# Mus musculus Gars1 Glycine--tRNA ligase (entries 1 to 254 of 508)

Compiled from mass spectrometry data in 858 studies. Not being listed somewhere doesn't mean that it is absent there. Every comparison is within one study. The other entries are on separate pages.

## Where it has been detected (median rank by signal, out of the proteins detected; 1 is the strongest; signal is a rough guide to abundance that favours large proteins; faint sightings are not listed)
* NSC-34 cells  #26 of 6300 (1 study)
* N9 microglia  #100 of 6300 (1 study)
* MH22a cells  #110 of 6300 (1 study)
* B16 cells  #100 of 5600 (1 study)
* B16-F10 cells  #140 of 7400 (1 study)
* spermatocytes  #150 of 7000 (1 study)
* activated splenocytes  #140 of 5000 (1 study)
* lung fibroblasts  #180 of 7100 (1 study)
* LLC cells  #170 of 5500 (1 study)
* gastruloids  #170 of 5000 (1 study)
* spinal cord neural stem cells  #180 of 5400 (1 study)
* LM3 cells  #180 of 5800 (1 study)
* pericytes  #170 of 5000 (1 study)
* ML-1 cells  #220 of 7000 (1 study)
* cancer-associated fibroblasts  #200 of 5500 (1 study)
* Hepa 1-6 cells  #240 of 7800 (1 study)
* C2C12 myoblasts  #120 of 1700 (1 study)
* skin fibroblasts  #230 of 5400 (1 study)
* Y1 cells  #180 of 3400 (1 study)
* AML12 cells  #200 of 4100 (3 studies, 190 to 340)
* iKras PDAC cells  #230 of 5100 (1 study)
* Ba/F3 cells  #230 of 4900 (3 studies, 220 to 270)
* CT26 cells  #150 of 2100 (1 study)
* cytotoxic T cells  #260 of 6600 (5 studies, 220 to 390)
* spermatogonia  #250 of 5900 (2 studies, 180 to 320)
* tenocytes  #260 of 6200 (1 study)
* NCU10K cells  #200 of 3600 (1 study)
* spinal cord stem cell cultures  #240 of 4900 (1 study)
* Th2 cells  #300 of 7200 (2 studies, 290 to 310)
* Neuro-2a cells  #260 of 5200 (4 studies, 220 to 390)
* pancreas  #300 of 7000 (3 studies, 250 to 440)
* retinal progenitor cells  #250 of 4700 (1 study)
* peripheral nerve  #200 of 2900 (1 study)
* lens fiber cells  #180 of 2300 (1 study)
* CLU177 cells  #240 of 4100 (1 study)
* fibroblasts  #310 of 6400 (2 studies, 260 to 350)
* lymph node fibroblastic reticular cells  #200 of 2800 (1 study)
* lymph node T cells  #330 of 7000 (1 study)
* RAW264.7 cells (Mus musculus with Streptococcus suis)  #210 of 2800 (1 study)
* midbrain  #290 of 5100 (1 study)
* lung adenocarcinoma cells  #300 of 5500 (1 study)
* NIH-3T3 cells  #270 of 4300 (9 studies, middle half 200 to 350)
* Th17 cells  #290 of 4600 (2 studies, 250 to 320)
* reprogrammed hepatocytes  #270 of 3800 (1 study)
* osteoclasts  #250 of 3400 (1 study)
* somites  #400 of 7500 (1 study)
* head  #350 of 5800 (1 study)
* T-cell blasts  #300 of 4100 (1 study)
* embryo  #350 of 5400 (2 studies, 300 to 400)
* lung tumor  #340 of 5000 (2 studies, 330 to 350)
* embryonic stem cells  #340 of 4900 (26 studies, middle half 260 to 500)
* pluripotent stem cells  #400 of 7000 (1 study)
* blood progenitor cells  #440 of 8300 (1 study)
* embryonic fibroblasts  #340 of 4800 (26 studies, middle half 270 to 520)
* calvarial osteoblasts  #340 of 4800 (1 study)
* nucleus pulposus  #320 of 4300 (1 study)
* activated T cells  #230 of 2300 (1 study)
* posterior presomitic mesoderm  #430 of 7400 (1 study)
* activated CD4+ T cells  #340 of 4600 (2 studies, 260 to 410)
* paw skin  #410 of 6900 (2 studies, 380 to 440)
* neuroblastoma tumor  #450 of 8200 (2 studies, 320 to 590)
* pancreatic islets  #370 of 5500 (7 studies, 41 to 610)
* activated B cells  #440 of 7800 (2 studies, 420 to 470)
* embryo head  #440 of 7400 (1 study)
* MPC3 cells  #260 of 2500 (1 study)
* TtT/GF cells  #230 of 2000 (1 study)
* anterior presomitic mesoderm  #450 of 7500 (1 study)
* cortical neurons  #370 of 5100 (8 studies, middle half 220 to 420)
* rectus femoris muscle  #280 of 2700 (1 study)
* dorsal root ganglion  #480 of 7900 (3 studies, 390 to 730)
* small cell lung cancer cells  #410 of 5700 (1 study)
* MEF cells  #390 of 5100 (1 study)
* IMG microglial cells  #480 of 7700 (2 studies, 360 to 600)
* alveolar macrophages  #350 of 4000 (1 study)
* BMA3.1A7 cells  #420 of 5500 (1 study)
* MIN6 cells  #420 of 5600 (2 studies, 260 to 580)
* neural progenitor cells  #380 of 4600 (2 studies, 360 to 410)
* 3T3-L1 adipocytes  #310 of 3000 (1 study)
* MutuDC cells  #470 of 6400 (1 study)
* colon (Mus musculus with Citrobacter rodentium)  #400 of 4700 (1 study)
* KPK cells  #350 of 3700 (1 study)
* RAW264.7 cells  #420 of 5100 (4 studies, 370 to 590)
* Pfa1 cells  #380 of 4100 (1 study)
* muscle satellite cells  #310 of 2700 (1 study)
* embryonic cerebral cortex  #470 of 6200 (2 studies, 450 to 480)
* hepatoma cells  #560 of 8600 (1 study)
* germinal vesicle oocytes  #370 of 3800 (2 studies, 310 to 430)
* C2C12 cells  #470 of 6100 (2 studies, 400 to 550)
* neocortex  #440 of 5100 (1 study)
* cultured hippocampal neurons  #420 of 4400 (1 study)
* cortical cultures (Mus musculus with Human alphaherpesvirus 1)  #400 of 4100 (1 study)
* forepaw  #370 of 3500 (1 study)
* late 2-cell embryo  #450 of 5200 (2 studies, 420 to 490)
* CD8+ T cells  #510 of 6500 (15 studies, middle half 440 to 640)
* sciatic nerve  #470 of 5500 (6 studies, 230 to 560)
* muscle  #380 of 3500 (3 studies, 350 to 390)
* bEnd.3 cells  #480 of 5300 (2 studies, 360 to 600)
* J774A.1 cells  #510 of 5900 (1 study)
* cortical astrocytes  #410 of 3900 (2 studies, 200 to 620)
* submandibular gland  #410 of 3900 (1 study)
* Pfa1 embryonic fibroblasts  #290 of 1900 (1 study)
* mIMCD-3 cells  #480 of 5100 (2 studies, 410 to 540)
* back skin  #400 of 3600 (1 study)
* pancreatic cancer cells  #570 of 7100 (1 study)
* ventral tegmental area  #390 of 3200 (1 study)
* thalamus  #640 of 8800 (1 study)
* lens  #380 of 3100 (2 studies, 360 to 400)
* BV-2 cells  #540 of 6000 (5 studies, 230 to 680)
* primary neurons  #500 of 5000 (2 studies, 450 to 540)
* kidney medullary cells  #450 of 4200 (1 study)
* hippocampal neurons  #620 of 7300 (2 studies, 530 to 700)
* neural stem cells  #430 of 3600 (4 studies, 350 to 510)
* Paneth cells  #490 of 4600 (1 study)
* cortico-hippocampal neurons  #450 of 3800 (1 study)
* MII oocytes  #530 of 5200 (3 studies, 400 to 550)
* late 1-cell embryo  #540 of 5200 (2 studies, 510 to 570)
* mixed forebrain culture  #440 of 3300 (1 study)
* reticulocytes  #340 of 2000 (1 study)
* Paneth cells (Mus musculus with Salmonella enterica)  #520 of 4600 (1 study)
* sublingual gland  #480 of 3900 (1 study)
* T cells  #550 of 5100 (4 studies, 340 to 750)
* diaphragm  #610 of 6100 (1 study)
* 4-cell embryo  #320 of 1700 (4 studies, 260 to 470)
* subcutaneous adipose tissue  #620 of 6200 (2 studies, 560 to 680)
* hematopoietic progenitor cells  #640 of 6600 (1 study)
* blastocyst  #510 of 4200 (5 studies, 200 to 810)
* inhibitory forebrain neurons  #490 of 3800 (1 study)
* CGR8 cells  #620 of 6000 (1 study)
* pancreatic epithelial cells  #590 of 5400 (1 study)
* natural killer cells  #540 of 4600 (2 studies, 380 to 710)
* 8-cell embryo  #350 of 1900 (4 studies, 270 to 510)
* 2-cell embryo  #350 of 1800 (2 studies, 340 to 360)
* primary myoblasts  #580 of 5000 (2 studies, 320 to 840)
* liver sinusoidal endothelial cells  #660 of 6500 (1 study)
* 1-cell embryo  #370 of 2000 (2 studies, 350 to 390)
* cardiac outflow tract  #660 of 6200 (1 study)
* lung tumor-derived cells  #350 of 1800 (1 study)
* extensor digitorum longus muscle  #490 of 3400 (2 studies, 440 to 540)
* saliva  #440 of 2700 (1 study)
* cortical cultures  #440 of 2700 (2 studies, 340 to 530)
* round spermatids  #660 of 6100 (2 studies, 600 to 730)
* pancreatic cancer organoids  #610 of 5100 (1 study)
* cortical projection neurons  #320 of 1400 (1 study)
* MC3T3 cells  #190 of 480 (1 study)
* immortalized bone marrow-derived macrophages  #570 of 4400 (5 studies, 280 to 1300)
* proximal colon  #670 of 5900 (1 study)
* AML cells  #650 of 5600 (1 study)
* full-grown oocytes  #500 of 3200 (2 studies, 440 to 560)
* preosteoclasts  #660 of 5600 (1 study)
* podocytes  #660 of 5500 (2 studies, 210 to 1100)
* CD4+ T cells  #730 of 6600 (8 studies, middle half 550 to 920)
* immortalized macrophages  #530 of 3400 (2 studies, 350 to 710)
* thymus  #810 of 7800 (3 studies, 640 to 810)
* morula  #450 of 2400 (4 studies, 310 to 550)
* preCFU-E bone marrow progenitors  #610 of 4400 (1 study)
* prefrontal cortex  #690 of 5600 (4 studies, 480 to 840)
* intestinal organoids  #630 of 4600 (3 studies, 330 to 690)
* triceps brachii muscle  #420 of 2000 (1 study)
* leukemia stem cells  #730 of 6100 (2 studies, 700 to 770)
* small intestine  #690 of 5200 (3 studies, 420 to 1300)
* ovary  #800 of 6900 (2 studies, 550 to 1000)
* distal colon  #760 of 6000 (1 study)
* visceral adipose tissue  #780 of 6300 (2 studies, 690 to 870)
* glomeruli  #980 of 9700 (1 study)
* metaphase II oocytes  #410 of 1600 (1 study)
* cecum  #670 of 4200 (1 study)
* gastric epithelial cells  #680 of 4400 (1 study)
* naive CD4+ T cells  #610 of 3500 (4 studies, 300 to 890)
* bone marrow monocytes  #660 of 4100 (1 study)
* naive CD8+ T cells  #720 of 4700 (2 studies, 630 to 810)
* spinal cord  #600 of 3300 (5 studies, 530 to 930)
* bone marrow inflammatory monocytes  #860 of 6700 (1 study)
* muscle stem cells  #810 of 5900 (2 studies, 240 to 1400)
* spleen  #860 of 6600 (11 studies, middle half 590 to 1100)
* large intestine  #910 of 7300 (1 study)
* Hoxb8-derived macrophages  #770 of 5100 (2 studies, 680 to 860)
* colon  #630 of 3300 (12 studies, middle half 540 to 780)
* E0771 cells  #850 of 6000 (1 study)
* testis  #820 of 5500 (8 studies, middle half 710 to 1100)
* C2C12 myotubes  #670 of 3700 (4 studies, 280 to 950)
* right atrium  #820 of 5500 (2 studies, 730 to 910)
* skeletal muscle  #630 of 3200 (16 studies, middle half 450 to 750)
* hippocampal slice culture  #470 of 1800 (1 study)
* neural retina  #880 of 6200 (2 studies, 730 to 1000)
* monocytic MDSCs  #480 of 1900 (1 study)
* skin  #580 of 2600 (4 studies, 490 to 820)
* heart infarct border zone  #620 of 2900 (1 study)
* pulmonary artery smooth muscle cells  #540 of 2200 (1 study)
* left atrium  #830 of 5300 (2 studies, 790 to 880)
* soleus muscle  #680 of 3500 (8 studies, middle half 530 to 860)
* adipose tissue  #940 of 6500 (1 study)
* mini-oocytes  #900 of 6000 (1 study)
* brain  #820 of 5000 (44 studies, middle half 640 to 1100)
* γδT17 cells  #910 of 6100 (1 study)
* colonic mucus  #450 of 1500 (1 study)
* brainstem  #820 of 5000 (2 studies, 660 to 980)
* GT1-7 cells  #720 of 3700 (1 study)
* granulosa cells  #670 of 3200 (1 study)
* RIL-175 cells  #520 of 1900 (1 study)
* astrocytes  #980 of 6800 (2 studies, 580 to 1400)
* gastrocnemius muscle  #620 of 2700 (7 studies, 370 to 780)
* spleen B cells  #920 of 5900 (2 studies, 860 to 980)
* lacrimal gland  #460 of 1500 (1 study)
* corpus callosum  #860 of 5100 (2 studies, 700 to 1000)
* bone marrow-derived dendritic cells  #650 of 2900 (2 studies, 600 to 700)
* spinal cord macrophages  #1100 of 8400 (1 study)
* hippocampus  #790 of 4200 (44 studies, middle half 620 to 990)
* preMegE bone marrow progenitors  #790 of 4200 (1 study)
* spleen T cells  #700 of 3300 (1 study)
* forebrain  #840 of 4700 (2 studies, 710 to 960)
* cortex  #820 of 4200 (3 studies, 540 to 970)
* B cells  #990 of 6000 (3 studies, 990 to 1100)
* bone marrow-derived macrophages  #760 of 3600 (13 studies, middle half 460 to 930)
* bone marrow  #860 of 4400 (4 studies, 770 to 890)
* lung neutrophils  #820 of 4000 (2 studies, 690 to 940)
* colon epithelial cells  #890 of 4700 (5 studies, 320 to 1200)
* KP-1 cells  #790 of 3600 (1 study)
* brown adipose tissue  #860 of 4300 (11 studies, middle half 660 to 1000)
* abscess interface (Mus musculus with Staphylococcus aureus)  #610 of 2200 (1 study)
* lineage-negative bone marrow cells  #830 of 4000 (1 study)
* muscle-tendon junction  #770 of 3400 (1 study)
* tail tendon  #640 of 2300 (1 study)
* stomach  #1200 of 7700 (3 studies, 1100 to 1200)
* hematopoietic stem cells  #940 of 5100 (2 studies, 930 to 960)
* gonadal adipose tissue  #1100 of 6400 (1 study)
* bone marrow pro/pre-B cells  #860 of 4200 (1 study)
* peritoneal exudate cells  #920 of 4700 (1 study)
* striatum  #940 of 4900 (10 studies, middle half 790 to 1200)
* oocytes  #610 of 2000 (7 studies, 310 to 1100)
* dorsal root ganglion macrophages  #580 of 1900 (1 study)
* epididymal white adipose tissue  #930 of 4800 (5 studies, 530 to 1000)
* fetal liver HSPCs  #830 of 3800 (1 study)
* mast cells  #1100 of 6600 (1 study)
* pre-B cells  #750 of 3000 (2 studies, 330 to 1200)
* jejunum  #1000 of 5400 (3 studies, 650 to 2300)
* flexor digitorum brevis muscle  #560 of 1700 (1 study)
* kidney glomerulus  #1300 of 8800 (1 study)
* tibialis anterior muscle  #620 of 2000 (3 studies, 380 to 760)
* bone marrow-derived dendritic cells (Mus musculus with Murine coronavirus)  #700 of 2600 (1 study)
* peritoneal macrophages  #1200 of 6800 (1 study)
* cardiomyocytes  #600 of 1800 (3 studies, 480 to 640)
* forebrain excitatory neurons  #960 of 4700 (1 study)
* induced regulatory T cells  #860 of 3800 (1 study)
* hypothalamus  #890 of 3900 (9 studies, middle half 810 to 960)
* cultured microglia  #1200 of 7000 (1 study)
* heart left ventricle  #770 of 2900 (7 studies, 480 to 1000)
* cerebral cortex  #970 of 4500 (15 studies, middle half 780 to 1200)
* blood basophils  #890 of 3700 (1 study)
* subcutaneous white adipose tissue  #1100 of 6100 (3 studies, 690 to 1200)
* lung  #1100 of 5700 (18 studies, middle half 720 to 1300)
* femur  #1200 of 6200 (1 study)
* synovial fluid  #650 of 2000 (1 study)
* retina  #820 of 3100 (15 studies, middle half 420 to 930)
* Hoxb8 progenitor cells  #1000 of 4800 (1 study)